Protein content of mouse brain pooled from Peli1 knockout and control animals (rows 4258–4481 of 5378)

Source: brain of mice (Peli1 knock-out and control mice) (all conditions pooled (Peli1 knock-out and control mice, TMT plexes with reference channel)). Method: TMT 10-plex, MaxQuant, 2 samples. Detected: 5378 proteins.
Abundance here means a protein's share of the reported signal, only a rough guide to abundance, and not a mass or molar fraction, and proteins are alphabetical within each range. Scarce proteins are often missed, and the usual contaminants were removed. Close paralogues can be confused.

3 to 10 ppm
Adcy8 [P97490]; Bid [P70444]; Cpne3 [Q8BT60]; Dzank1 [Q8C008]; Eif2b5 [Q8CHW4]; Fam91a1 [Q3UVG3]; Fntb [Q8K2I1]; Fsip2 [A2ARZ3]; Galk2 [Q68FH4]; Gcc1 [Q9D4H2]; Glipr2 [Q9CYL5]; Ica1l [Q3TY65]; Igf2r [Q07113].
Lpcat1 [Q3TFD2]; Mrpl48 [Q8JZS9]; Mrps18a [Q99N85]; Ngly1 [Q9JI78]; Pkia [P63248]; Polr2g [P62488]; Polr2h [Q923G2]; Prpf4 [Q9DAW6]; Romo1 [P60603]; Rspry1 [Q8BVR6]; Rtf2 [Q99K95]; Serpinb8 [O08800]; Serpinh1 [P19324].
Sez6l [Q6P1D5]; Slc24a4 [Q8CGQ8]; Slc33a1 [Q99J27]; Smg1 [Q8BKX6]; Spock3 [Q8BKV0]; Tango2 [P54797]; Tgfbrap1 [Q3UR70]; Tmem177 [Q8BPE4]; Tmem47 [Q9JJG6]; Tmem62 [Q8BXJ9]; Tprkb [Q8QZZ7]; Ube2d1 [P61080]; Unc5c [O08747].
Wdr77 [Q99J09]; Xpo4 [Q9ESJ0]; Zfyve26 [Q5DU37].

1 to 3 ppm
Aars2 [Q14CH7]; Abcg2 [Q7TMS5]; Abhd17a [Q99JW1]; Ablim3 [Q69ZX8]; Adgrl2 [Q8JZZ7]; Adpgk [Q8VDL4]; Aif1 [O70200]; Akap1 [O08715]; Alg1 [Q921Q3]; Amdhd2 [Q8JZV7].
Ankrd17 [Q99NH0]; Apbb1ip [Q8R5A3]; Apod [P51910]; Arap2 [Q8BZ05]; Arfgap3 [Q9D8S3]; Arhgap12 [Q8C0D4]; Arhgap25 [Q8BYW1]; Arih2 [Q9Z1K6]; Atg101 [Q9D8Z6]; Bag1 [Q60739].
Bnip3 [O55003]; Bsdc1 [Q80Y55]; Cc2d1b [Q8BRN9]; Ccdc9 [Q8VC31]; Cdh4 [P39038]; Cdk5r2 [O35926]; Chgb [P16014]; Clip3 [B9EHT4]; Clmn [Q8C5W0]; Cmip [Q9D486].
Cnot3 [Q8K0V4]; Cntnap5a/Cntnap5b [Q0V8T9]; Cobl [Q5NBX1]; Col6a2 [Q02788]; Cops7b [Q8BV13]; Coq4 [Q8BGB8]; Coq8a [Q60936]; Cox17 [P56394]; Cox7a1 [P56392]; Cpeb4 [Q7TN98].
Csad [Q9DBE0]; Ctr9 [Q62018]; Ctsf [Q9R013]; Cuedc2 [Q9CXX9]; Dcx [O88809]; Ddrgk1 [Q80WW9]; Dennd5b [A2RSQ0]; Des [P31001]; Dguok [Q9QX60]; Dhps [Q3TXU5].
Dkc1 [Q9ESX5]; Dop1b [Q3UHQ6]; Dpp7 [Q9ET22]; Edc3 [Q8K2D3]; Emc6 [Q9CQW0]; Enpep [P16406]; Enpp2 [Q9R1E6]; Eps8 [Q08509]; Evi5 [P97366]; Extl2 [Q9ES89].
Fam120b [Q6RI63]; Fam185a [Q7TPD2]; Fam234b [Q8BYI8]; Fam98a [Q3TJZ6]; Fbxl15 [Q91W61]; Fbxo44 [Q8BK26]; Gab1 [Q9QYY0]; Gabrd [P22933]; Gatb [Q99JT1]; Gca [Q8VC88].
Gngt1/Gng11/Gngt2 [Q61012]; Golga5 [Q9QYE6]; Gpc5 [Q8CAL5]; Gtf3c4 [Q8BMQ2]; Herc2 [Q4U2R1]; Hexim1 [Q8R409]; Ifit3 [Q64345]; Igsf9b [E9PZ19]; Ip6k1 [Q6PD10]; Itih5 [Q8BJD1].
Kctd4 [Q9D7X1]; Kdm1a [Q6ZQ88]; Kifc2 [O08672]; Kit [P05532]; Lama1 [P19137]; Lipt2 [Q9D009]; Lrrtm3 [Q8BZ81]; Lsm14b [Q8CGC4]; Lyplal1 [Q3UFF7]; Mapda [Q80SY6].
Mapk14 [P47811]; Mfn1 [Q811U4]; Mief1 [Q8BGV8]; Mindy2 [Q6PDI6]; Mkrn2 [Q9ERV1]; Mrpl57 [Q9CQF8]; Mrps11 [Q9DCA2]; Naaa [Q9D7V9]; Ncbp2 [Q9CQ49]; Ndufaf7 [Q9CWG8].
Ndufv3 [Q8BK30]; Nipa1 [Q8BHK1]; Nlgn1 [Q99K10]; Nrgn [P60761]; Nsmf [Q99NF2]; Nup62 [Q63850]; Otud7b [B2RUR8]; Pals1 [Q9JLB2]; Parvb [Q9ES46]; Pcmtd1 [P59913].
Pip4p1/Pip4p2 [Q3TWL2]; Pja2 [Q80U04]; Plekhh2 [Q8C115]; Pnpla6 [Q3TRM4]; Polr2e [Q80UW8]; Ppp1r11 [Q8K1L5]; Ppp1r14b [Q62084]; Ppp1r3f [Q9JIG4]; Ppp4r3a/Ppp4r3b [Q6P2K6]; Prpf3 [Q922U1].
Prpf38a [Q4FK66]; Prpf38b [Q80SY5]; Prr7 [Q3V0I2]; Ptgfrn [Q9WV91]; Ptprg [Q05909]; Pym1 [Q8CHP5]; Mitochondrial protein C2orf69 homolog (Q9D9H8); R3hdm2 [Q80TM6]; Ramac [Q9CQY2]; Rbm15 [Q0VBL3].
Rbm27 [Q5SFM8]; Rgs8 [Q8BXT1]; Riok3 [Q9DBU3]; Rmc1 [Q8VC42]; Rnf11 [Q9QYK7]; Rprd1b [Q9CSU0]; Rps6ka3 [P18654]; Rragd [Q7TT45]; Rrm2b [Q6PEE3]; Rtkn [Q8C6B2].
Sanbr [Q68FF0]; Scaf8 [Q6DID3]; Sco2 [Q8VCL2]; Sdc3 [Q64519]; Sdf4 [Q61112]; Sdk2 [Q6V4S5]; Sec61b [Q9CQS8]; Selenoo [Q9DBC0]; Sema4b [Q62179]; Serac1 [Q3U213].
Serpina6 [Q06770]; Serpinf2 [Q61247]; Sfr1 [Q8BP27]; Shoc2 [O88520]; Slc15a2 [Q9ES07]; Slc6a2 [O55192]; Slc9a7 [Q8BLV3]; Sltm [Q8CH25]; Snapin [Q9Z266]; Sntb1 [Q99L88].
Sod3 [O09164]; Spred1 [Q924S8]; Sst [P60041]; Ssu72 [Q9CY97]; Supt5h [O55201]; Tanc1 [Q0VGY8]; Tapbp [Q9R233]; Tcof1 [O08784]; Tmco1 [Q921L3]; Tmem94 [Q7TSH8].
Tmub1 [Q9JMG3]; Tnfaip8l3 [Q3TBL6]; Trip12 [G5E870]; Ube2j1 [Q9JJZ4]; Ubl5 [Q9EPV8]; Uvrag [Q8K245]; Washc1 [Q8VDD8]; Wbp11 [Q923D5]; Zc3h18 [Q0P678]; Zmat2 [Q9CPW7].
Znf365 [Q8BG89]; Znf598 [Q80YR4].